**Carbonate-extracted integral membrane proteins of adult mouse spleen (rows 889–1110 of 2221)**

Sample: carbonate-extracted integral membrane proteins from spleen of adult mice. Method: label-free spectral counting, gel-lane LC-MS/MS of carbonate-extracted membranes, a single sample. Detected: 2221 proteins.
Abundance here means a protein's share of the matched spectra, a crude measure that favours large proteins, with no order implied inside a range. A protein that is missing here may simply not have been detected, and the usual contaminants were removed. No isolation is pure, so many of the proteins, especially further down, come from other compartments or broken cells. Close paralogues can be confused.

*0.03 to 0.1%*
- Abce1 ATP-binding cassette sub-family E member 1 | known location: cytoplasm and mitochondrion
- Anxa5 Annexin A5
- Apoe Apolipoprotein E | known location: secreted and extracellular space
- Arhgap45 Rho GTPase-activating protein 45 | known location: cytoplasm and cell projection
- Atp11b Phospholipid-transporting ATPase IF | known location: recycling endosome membrane and early endosome
- Bcl2l13 Bcl-2-like protein 13 | known location: mitochondrion
- Cand1 Cullin-associated NEDD8-dissociated protein 1 | known location: cytoplasm and nucleus
- Cd4 T-cell surface glycoprotein CD4 | known location: cell membrane
- Cd44 CD44 antigen | known location: cell membrane and cell projection
- Cd5 T-cell surface glycoprotein CD5 | known location: cell membrane
- Cd79a B-cell antigen receptor complex-associated protein alpha chain | known location: cell membrane
- Crip2 Cysteine-rich protein 2
- Ctrl Chymopasin
- Dpep1 Dipeptidase 1 | known location: apical cell membrane and cell projection
- Fam151a Protein FAM151A | known location: membrane
- Fcgr2 Low affinity immunoglobulin gamma Fc region receptor II | known location: cell membrane and cytoplasm
- Fis1 Mitochondrial fission 1 protein | known location: mitochondrion and peroxisome
- Gimap8 GTPase IMAP family member 8 | known location: endoplasmic reticulum and Golgi
- Itga9 Integrin alpha-9 | known location: membrane
- Kpnb1 Importin subunit beta-1 | known location: cytoplasm and nucleus
- Letmd1 LETM1 domain-containing protein 1 | known location: mitochondrion and nucleus
- Lpcat1 Lysophosphatidylcholine acyltransferase 1 | known location: endoplasmic reticulum and Golgi
- Ncstn Nicastrin | known location: membrane and cytoplasmic vesicle membrane
- Pabpc1 Polyadenylate-binding protein 1 | known location: cytoplasm and stress granule
- Pgrmc2 Membrane-associated progesterone receptor component 2 | known location: membrane and nucleus
- Puf60 Poly(U)-binding-splicing factor PUF60 | known location: nucleus
- Rab5b Ras-related protein Rab-5B | known location: cell membrane and early endosome membrane
- Rpl28 Large ribosomal subunit protein eL28 | known location: cytoplasm
- Rpl30 Large ribosomal subunit protein eL30 | known location: cytoplasm
- Sco1 Protein SCO1 homolog, mitochondrial | known location: mitochondrion
- Sec62 Translocation protein SEC62 | known location: endoplasmic reticulum
- Slc12a6 Solute carrier family 12 member 6 | known location: cell membrane and basolateral cell membrane
- Slc33a1 Acetyl-coenzyme A transporter 1 | known location: endoplasmic reticulum
- Slc39a7 Zinc transporter SLC39A7 | known location: endoplasmic reticulum and Golgi
- Slc7a1 High affinity cationic amino acid transporter 1 | known location: cell membrane
- Slc7a8 Large neutral amino acids transporter small subunit 2 | known location: cell membrane and basolateral cell membrane
- Snx2 Sorting nexin-2 | known location: early endosome membrane and cell projection
- Sting1 Stimulator of interferon genes protein | known location: endoplasmic reticulum and cytoplasm
- Stx5 Syntaxin-5 | known location: endoplasmic reticulum and Golgi
- Sytl4 Synaptotagmin-like protein 4 | known location: membrane and cytoplasmic vesicle
- Tes Testin | known location: cytoplasm and cell junction
- Tmem65 Transmembrane protein 65 | known location: cell membrane and mitochondrion
- Tmtc3 Protein O-mannosyl-transferase TMTC3 | known location: membrane and endoplasmic reticulum
- Tmx1 Thioredoxin-related transmembrane protein 1 | known location: endoplasmic reticulum and mitochondrion
- Tomm22 Mitochondrial import receptor subunit TOM22 homolog | known location: mitochondrion
- Trim14 Tripartite motif-containing protein 14 | known location: mitochondrion and cytoplasmic vesicle
- Vps4b Vacuolar protein sorting-associated protein 4B | known location: late endosome membrane

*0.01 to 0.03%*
- Abca3 Phospholipid-transporting ATPase ABCA3 | known location: endosome and multivesicular body membrane
- Abcb8 Mitochondrial potassium channel ATP-binding subunit | known location: mitochondrion
- Abcg1 ATP-binding cassette sub-family G member 1 | known location: endoplasmic reticulum and Golgi
- Aldh9a1 4-trimethylaminobutyraldehyde dehydrogenase | known location: cytoplasm and cytosol
- Alox12 Polyunsaturated fatty acid lipoxygenase ALOX12 | known location: cytoplasm and cytosol
- Aoc3 Amine oxidase [copper-containing] 3 | known location: cell membrane
- Ap1b1 AP-1 complex subunit beta-1 | known location: cytoplasmic vesicle and clathrin-coated vesicle membrane
- Arhgap30 Rho GTPase-activating protein 30 | known location: cytoplasmic vesicle
- Arl6ip5 PRA1 family protein 3 | known location: endoplasmic reticulum and cell membrane
- Atp5f1d ATP synthase F(1) complex subunit delta, mitochondrial | known location: mitochondrion
- Atp5me ATP synthase F(0) complex subunit e, mitochondrial | known location: mitochondrion
- Atp6ap1 V-type proton ATPase subunit S1 | known location: endoplasmic reticulum and cytoplasmic vesicle
- Aup1 Lipid droplet-regulating VLDL assembly factor AUP1 | known location: endoplasmic reticulum and lipid droplet
- Blvrb Flavin reductase (NADPH) | known location: cytoplasm
- Camk2d Calcium/calmodulin-dependent protein kinase type II subunit delta | known location: cell membrane and sarcolemma
- Camp Cathelicidin antimicrobial peptide | known location: secreted and vesicle
- Capn1 Calpain-1 catalytic subunit | known location: cytoplasm and cell membrane
- Cct5 T-complex protein 1 subunit epsilon | known location: cytoplasm and cytoskeleton
- Cd200 OX-2 membrane glycoprotein | known location: cell membrane
- Cd55 Complement decay-accelerating factor, GPI-anchored | known location: cell membrane
- Cd68 Macrosialin | known location: endosome membrane and lysosome
- Cd81 CD81 antigen | known location: cell membrane and basolateral cell membrane
- Cd84 SLAM family member 5 | known location: cell membrane
- Cers2 Ceramide synthase 2 | known location: endoplasmic reticulum
- Chmp2a Charged multivesicular body protein 2a | known location: late endosome membrane and cytoplasm
- Clec2d C-type lectin domain family 2 member D | known location: cell membrane
- Clic1 Chloride intracellular channel protein 1 | known location: nucleus and cytoplasm
- Clptm1l Lipid scramblase CLPTM1L | known location: endoplasmic reticulum
- Clu Clusterin | known location: secreted and nucleus
- Colec12 Collectin-12 | known location: membrane
- Comtd1 Catechol O-methyltransferase domain-containing protein 1 | known location: membrane
- Cpb1 Carboxypeptidase B
- Cpsf6 Cleavage and polyadenylation specificity factor subunit 6 | known location: nucleus and nucleoplasm
- Cybc1 Cytochrome b-245 chaperone 1 | known location: endoplasmic reticulum
- Cyfip1 Cytoplasmic FMR1-interacting protein 1 | known location: cytoplasm and perinuclear region
- Cyp20a1 Cytochrome P450 20A1 | known location: membrane
- Cyrib CYFIP-related Rac1 interactor B | known location: membrane and mitochondrion
- Ddx17 Probable ATP-dependent RNA helicase DDX17 | known location: nucleus and nucleolus
- Ddx21 Nucleolar RNA helicase 2 | known location: nucleus and nucleolus
- Dhodh Dihydroorotate dehydrogenase (quinone), mitochondrial | known location: mitochondrion
- Dhx15 ATP-dependent RNA helicase DHX15 | known location: nucleus and nucleolus
- Dlst Dihydrolipoyllysine-residue succinyltransferase component of 2-oxoglutarate dehydrogenase complex, mitochondrial | known location: mitochondrion and nucleus
- Echs1 Enoyl-CoA hydratase, mitochondrial | known location: mitochondrion
- Ecsit Evolutionarily conserved signaling intermediate in Toll pathway, mitochondrial | known location: cytoplasm and nucleus
- Ehhadh Peroxisomal bifunctional enzyme | known location: peroxisome
- Eif4g2 Eukaryotic translation initiation factor 4 gamma 2
- Emd Emerin | known location: nucleus
- Endod1 Endonuclease domain-containing 1 protein | known location: secreted
- Entpd2 Ectonucleoside triphosphate diphosphohydrolase 2 | known location: cell membrane
- Erlin1 Erlin-1 | known location: endoplasmic reticulum
- Ermap Erythroid membrane-associated protein | known location: cell membrane and cytoplasm
- Etfa Electron transfer flavoprotein subunit alpha, mitochondrial | known location: mitochondrion
- Exog Nuclease EXOG, mitochondrial | known location: mitochondrion
- Fam162a Protein FAM162A | known location: mitochondrion
- Fcgrt IgG receptor FcRn large subunit p51 | known location: cell membrane and endosome membrane
- Fcrla Fc receptor-like A | known location: cytoplasm
- Fh Fumarate hydratase, mitochondrial | known location: mitochondrion and cytoplasm
- Frg1 Protein FRG1 | known location: nucleus and cajal body
- Fut8 Alpha-(1,6)-fucosyltransferase | known location: Golgi
- gag-pro-pol Gag-Pol polyprotein
- Galnt7 N-acetylgalactosaminyltransferase 7 | known location: Golgi
- Golm1 Golgi membrane protein 1 | known location: Golgi
- Gosr1 Golgi SNAP receptor complex member 1 | known location: Golgi
- Gpx1 Glutathione peroxidase 1 | known location: cytoplasm and mitochondrion
- GRK6 G protein-coupled receptor kinase
- Gtpbp4 GTP-binding protein 4 | known location: nucleus and nucleolus
- H1-1 Histone H1.1 | known location: nucleus and chromosome
- H2-DMb2 Histocompatibility 2, class II, locus Mb2
- H2-Q7 H-2 class I histocompatibility antigen, Q7 alpha chain | known location: membrane
- Hist2h2aa1 Histone H2A type 2-A | known location: nucleus and chromosome
- Hmgb1 High mobility group protein B1 | known location: nucleus and cytoplasm
- Hnrnpa0 Heterogeneous nuclear ribonucleoprotein A0 | known location: nucleus
- Hras GTPase HRas | known location: cell membrane and Golgi
- Hsd17b10 3-hydroxyacyl-CoA dehydrogenase type-2 | known location: mitochondrion
- Hvcn1 Voltage-gated hydrogen channel 1 | known location: cell membrane and apical cell membrane
- Ighv1-72 Ig heavy chain V region 1-72
- Inpp5a Inositol polyphosphate-5-phosphatase A | known location: cell membrane and cell projection
- Irag2 Inositol 1,4,5-triphosphate receptor associated 2 | known location: cytoplasm and endoplasmic reticulum
- Itga4 Integrin alpha-4 | known location: membrane
- Lamb2 Laminin subunit beta-2 | known location: secreted and extracellular space
- Lamp1 Lysosome-associated membrane glycoprotein 1 | known location: lysosome and endosome membrane
- Lasp1 LIM and SH3 domain protein 1 | known location: cytoplasm and cell cortex
- Lgals8 Galectin-8 | known location: cytoplasmic vesicle and cytoplasm
- Lpcat3 Lysophospholipid acyltransferase 5 | known location: endoplasmic reticulum
- Lrrc8c Volume-regulated anion channel subunit LRRC8C | known location: cell membrane and endoplasmic reticulum
- Lrrn4 Leucine-rich repeat neuronal protein 4 | known location: membrane
- Ly6g6f Ly6g6f protein
- Macf1 Microtubule-actin cross-linking factor 1, isoforms 1/2/3/4 | known location: cytoplasm and cytoskeleton
- Marcks Myristoylated alanine-rich C-kinase substrate | known location: cell membrane and cytoplasm
- Mertk Tyrosine-protein kinase Mer | known location: cell membrane
- Mgst1 Microsomal glutathione S-transferase 1 | known location: endoplasmic reticulum and mitochondrion
- Mrs2 Magnesium transporter MRS2 homolog, mitochondrial | known location: mitochondrion
- Myo6 Unconventional myosin-VI | known location: Golgi and nucleus
- Ndufa11 NADH dehydrogenase [ubiquinone] 1 alpha subcomplex subunit 11 | known location: mitochondrion
- Ndufab1 Acyl carrier protein, mitochondrial | known location: mitochondrion
- Ndufaf2 NADH dehydrogenase [ubiquinone] 1 alpha subcomplex assembly factor 2 | known location: mitochondrion
- Ngp Neutrophilic granule protein | known location: secreted and cytoplasmic granule
- Nipsnap2 Protein NipSnap homolog 2 | known location: mitochondrion and cytoplasm
- Parl Presenilin-associated rhomboid-like protein, mitochondrial | known location: mitochondrion and nucleus
- Parp1 Poly [ADP-ribose] polymerase 1 | known location: chromosome and nucleus
- Pck2 Phosphoenolpyruvate carboxykinase [GTP], mitochondrial | known location: mitochondrion
- Pdcd6ip Programmed cell death 6-interacting protein | known location: cytoplasm and cytosol
- Pde2a cGMP-dependent 3',5'-cyclic phosphodiesterase | known location: cytoplasm and mitochondrion
- Pdha1 Pyruvate dehydrogenase E1 component subunit alpha, somatic form, mitochondrial | known location: mitochondrion
- Pdlim2 PDZ and LIM domain protein 2 | known location: cytoplasm and cytoskeleton
- Pex11b Peroxisomal membrane protein 11B | known location: peroxisome
- Pon3 Serum paraoxonase/lactonase 3 | known location: secreted and extracellular space
- Ppib Peptidyl-prolyl cis-trans isomerase B | known location: endoplasmic reticulum and melanosome
- Ppp1cb Serine/threonine-protein phosphatase PP1-beta catalytic subunit | known location: cytoplasm and nucleus
- Ppp1r12a Protein phosphatase 1 regulatory subunit 12A | known location: cytoplasm and cytoskeleton
- Prkar1a cAMP-dependent protein kinase type I-alpha regulatory subunit | known location: cell membrane
- Ptbp1 Polypyrimidine tract-binding protein 1 | known location: nucleus
- Ptges2 Prostaglandin E synthase 2 | known location: Golgi and nucleus
- Ptpra Receptor-type tyrosine-protein phosphatase alpha | known location: cell membrane and cell junction
- Ptrh2 Peptidyl-tRNA hydrolase 2, mitochondrial | known location: mitochondrion
- Pycr2 Pyrroline-5-carboxylate reductase 2 | known location: cytoplasm and mitochondrion
- Qsox2 Sulfhydryl oxidase 2 | known location: membrane
- Rab22a Ras-related protein Rab-22A | known location: endosome membrane and cell membrane
- Rab5a Ras-related protein Rab-5A | known location: cell membrane and early endosome membrane
- Rac2 Ras-related C3 botulinum toxin substrate 2 | known location: cytoplasm and membrane
- Rbmx RNA-binding motif protein, X chromosome | known location: nucleus
- Rdh11 Retinol dehydrogenase 11 | known location: endoplasmic reticulum
- Rhd Blood group Rh(D) polypeptide | known location: cell membrane
- Rhot2 Mitochondrial Rho GTPase 2 | known location: mitochondrion
- Rpl11 Large ribosomal subunit protein uL5 | known location: nucleus and nucleolus
- Rpl18 Large ribosomal subunit protein eL18 | known location: cytoplasm and cytosol
- Rpl37a Large ribosomal subunit protein eL43 | known location: cytoplasm
- Rps23 Small ribosomal subunit protein uS12 | known location: cytoplasm and cytosol
- Sbf1 Myotubularin-related protein 5 | known location: cytoplasm and perinuclear region
- Sel1l Protein sel-1 homolog 1 | known location: endoplasmic reticulum
- Septin7 Septin-7 | known location: cytoplasm and chromosome
- Serbp1 SERPINE1 mRNA-binding protein 1 | known location: cytoplasm and nucleus
- Serpina3k Serine protease inhibitor A3K | known location: secreted
- Serpinb6 Serpin B6 | known location: cytoplasm
- Siglec10 Sialic acid-binding Ig-like lectin 10 | known location: cell membrane
- Sipa1 Signal-induced proliferation-associated protein 1 | known location: nucleus and cytoplasm
- Slamf1 Signaling lymphocytic activation molecule | known location: cell membrane
- Slc1a5 Neutral amino acid transporter B(0) | known location: cell membrane and melanosome
- Slc25a22 Mitochondrial glutamate carrier 1 | known location: mitochondrion
- Slc28a2 Sodium/nucleoside cotransporter 2 | known location: membrane and apicolateral cell membrane
- Slc30a1 Proton-coupled zinc antiporter SLC30A1 | known location: cell membrane and basolateral cell membrane
- Slc43a2 Large neutral amino acids transporter small subunit 4 | known location: cell membrane and basolateral cell membrane
- Slc7a5 Large neutral amino acids transporter small subunit 1 | known location: apical cell membrane and cell membrane
- Slco2b1 Solute carrier organic anion transporter family member 2B1 | known location: cell membrane and basal cell membrane
- Soat1 Sterol O-acyltransferase 1 | known location: endoplasmic reticulum
- Sort1 Sortilin | known location: Golgi and endosome membrane
- Spg7 Mitochondrial inner membrane m-AAA protease component paraplegin | known location: mitochondrion
- Srp72 Signal recognition particle subunit SRP72
- Ssr4 Translocon-associated protein subunit delta | known location: endoplasmic reticulum
- Stbd1 Starch-binding domain-containing protein 1 | known location: preautophagosomal structure membrane and endoplasmic reticulum
- Stx11 Syntaxin-11 | known location: membrane and Golgi
- Stx18 Syntaxin-18 | known location: endoplasmic reticulum and Golgi
- Suclg1 Succinate--CoA ligase [ADP/GDP-forming] subunit alpha, mitochondrial | known location: mitochondrion
- Surf6 Surfeit locus protein 6 | known location: nucleus and nucleoplasm
- Swap70 Switch-associated protein 70 | known location: cytoplasm and cell membrane
- Synj2bp Synaptojanin-2-binding protein | known location: mitochondrion and cytoplasm
- Tf Serotransferrin | known location: secreted
- Tgfbi Transforming growth factor-beta-induced protein ig-h3 | known location: secreted and extracellular space
- Thbs1 Thrombospondin-1 | known location: secreted and cell surface
- Them6 Protein THEM6 | known location: secreted
- Timd4 T-cell immunoglobulin and mucin domain-containing protein 4 | known location: membrane
- Timm44 Mitochondrial import inner membrane translocase subunit TIM44 | known location: mitochondrion
- Tmed11 Transmembrane emp24 domain-containing protein 11 | known location: endoplasmic reticulum
- Tmed6 Transmembrane emp24 domain-containing protein 6 | known location: endoplasmic reticulum
- Tmem63a Mechanosensitive cation channel TMEM63A | known location: lysosome and early endosome membrane
- Tmx2 Thioredoxin-related transmembrane protein 2 | known location: endoplasmic reticulum and mitochondrion
- Tns2 Tensin-2 | known location: cell junction and focal adhesion
- Tpi1 Triosephosphate isomerase | known location: cytoplasm
- Trim12c Tripartite motif-containing 12C
- U2af1 Splicing factor U2AF 35 kDa subunit | known location: nucleus
- Ufsp2 Ufm1-specific protease 2 | known location: endoplasmic reticulum and cytoplasm
- Uggt1 UDP-glucose:glycoprotein glucosyltransferase 1 | known location: endoplasmic reticulum
- Vamp3 Vesicle-associated membrane protein 3 | known location: early endosome membrane and recycling endosome membrane
- Vamp8 Vesicle-associated membrane protein 8 | known location: lysosome and late endosome membrane
- Yes1 Tyrosine-protein kinase Yes | known location: cell membrane and cytoplasm